== yejM – Inner membrane protein YejM, Escherichia coli [P0AD27] ==

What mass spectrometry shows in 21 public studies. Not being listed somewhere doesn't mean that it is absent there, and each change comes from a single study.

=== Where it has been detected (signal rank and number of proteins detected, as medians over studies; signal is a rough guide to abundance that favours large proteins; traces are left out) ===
biofilm; rank 1200 of 2400 (1 study)
cultured cells; rank 1300 of 2100 (18 studies, middle half 1200 to 1400)

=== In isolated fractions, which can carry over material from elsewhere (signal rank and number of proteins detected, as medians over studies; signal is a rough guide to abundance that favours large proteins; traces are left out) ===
cultured cells, membrane vesicles, gradient fraction 4; rank 370 of 2000 (1 study)
cultured cells, membrane vesicles, gradient fraction 5; rank 400 of 2000 (1 study)
cultured cells, membrane vesicles, gradient fraction 3; rank 380 of 1600 (1 study)
cultured cells, membrane vesicles, gradient fraction 6; rank 470 of 2000 (1 study)
cultured cells, membranes; rank 520 of 2000 (1 study)
cultured cells, membrane vesicles, gradient fraction 7; rank 540 of 2000 (1 study)

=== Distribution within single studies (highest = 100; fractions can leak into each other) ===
fractions of cultured cells: membrane vesicles, gradient fraction 4 100, membrane vesicles, gradient fraction 5 85, membrane vesicles, gradient fraction 3 84, membrane vesicles, gradient fraction 6 67, down to membrane vesicles 40

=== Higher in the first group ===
evolved K4Me2 vs K4e parental strain, during mevalonate production, in engineered formatotrophic Escherichia coli K4 strains carrying the mevalonate pathway plasmid: 1.8x (n=4)

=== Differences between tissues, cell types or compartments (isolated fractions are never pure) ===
Tris/SDS-soluble fraction vs Tris-soluble fraction, in Escherichia coli K-12 MG1655 cells grown in LB to early stationary phase: quantified only in SDS-soluble (n=3)